Tekt1 knockout versus wild-type mouse epididymal spermatozoa

Epididymal spermatozoa from adult Tekt1 knockout and wild-type C57BL/6J mice were compared by label-free proteomics. TEKT1 is a tektin found in both sperm flagella and motile cilia; tektins form a filament bundle inside the doublet microtubules, and loss of TEKT1 removes this bundle, impairs sperm motility and causes male infertility. In this study the external axonemal complexes nonetheless remained largely intact, arguing against the usual view that the tektin bundle acts as a molecular ruler for their docking.

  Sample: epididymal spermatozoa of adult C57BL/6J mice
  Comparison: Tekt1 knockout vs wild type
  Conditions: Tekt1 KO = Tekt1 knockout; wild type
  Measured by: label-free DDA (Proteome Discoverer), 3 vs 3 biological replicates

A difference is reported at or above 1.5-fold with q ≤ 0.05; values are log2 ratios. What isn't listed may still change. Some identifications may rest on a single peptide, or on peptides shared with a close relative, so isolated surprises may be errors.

Of 5160 proteins tested, none was higher and 1 lower in “Tekt1 KO” than in “wild type”.

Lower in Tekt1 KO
Tekt2: -5.7, q=0.01.

TEKT2, another member of the tektin bundle, is strongly reduced, consistent with the bundle failing to assemble without TEKT1. TEKT1 itself is not detected in most knockout samples.